ATP-dependent zinc metalloprotease FTSH 1, chloroplastic (FTSH1) in Oryza sativa

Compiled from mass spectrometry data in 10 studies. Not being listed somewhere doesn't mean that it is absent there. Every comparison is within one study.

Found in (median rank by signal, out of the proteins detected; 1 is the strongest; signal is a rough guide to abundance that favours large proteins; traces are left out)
* leaf: rank 160 of 6200 (7 studies, 53 to 1000)
* leaf (Oryza sativa with Magnaporthe oryzae): rank 99 of 2300 (1 study)
* shoot: rank 310 of 4300 (1 study)
* shoot (Oryza sativa with Rhizoctonia solani): rank 320 of 4300 (1 study)
* seedling: rank 490 of 4200 (1 study)

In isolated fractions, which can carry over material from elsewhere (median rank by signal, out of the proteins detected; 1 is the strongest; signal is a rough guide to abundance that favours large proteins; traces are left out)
* chloroplasts, membranes: rank 43 of 440 (1 study)
* shoot, extracellular vesicles: rank 220 of 3900 (1 study)
* shoot, extracellular vesicles (Oryza sativa with Rhizoctonia solani): rank 240 of 3300 (1 study)

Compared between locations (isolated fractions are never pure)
* seed vs leaf [Oryza sativa]: 16-fold lower (n=3)